**Malate dehydrogenase (Mdh1) in Glycine max**

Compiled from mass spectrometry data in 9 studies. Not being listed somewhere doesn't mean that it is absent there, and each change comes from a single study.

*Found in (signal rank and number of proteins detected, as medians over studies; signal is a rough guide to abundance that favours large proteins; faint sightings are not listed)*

- root; rank 21 of 5500 (1 study)
- radicle; rank 35 of 3100 (1 study)
- leaf (Glycine max with Tetranychus urticae); rank 47 of 840 (1 study)
- leaf; rank 87 of 1800 (4 studies, 58 to 710)
- tofu; rank 92 of 1300 (1 study)
- alternative protein food; rank 280 of 4300 (1 study)
- seed; rank 260 of 3500 (1 study)
- tempeh (microbial community with Glycine max); rank 170 of 1100 (1 study)
- miso (microbial community with Glycine max); rank 270 of 1200 (1 study)